**LDH L-lactate dehydrogenase, Plasmodium berghei**

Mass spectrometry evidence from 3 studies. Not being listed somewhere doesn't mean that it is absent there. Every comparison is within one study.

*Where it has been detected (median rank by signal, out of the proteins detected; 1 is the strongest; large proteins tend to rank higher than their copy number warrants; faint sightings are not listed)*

- zygotes  no. 3 of 1200 (1 study)
- salivary gland (Anopheles gambiae with Plasmodium berghei)  no. 330 of 3000 (1 study)
- schizonts  no. 550 of 1800 (1 study)

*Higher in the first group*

- salivary glands of adult female Anopheles gambiae mosquitoes; Plasmodium berghei infection vs uninfected: quantified only in P. berghei infected (n=3)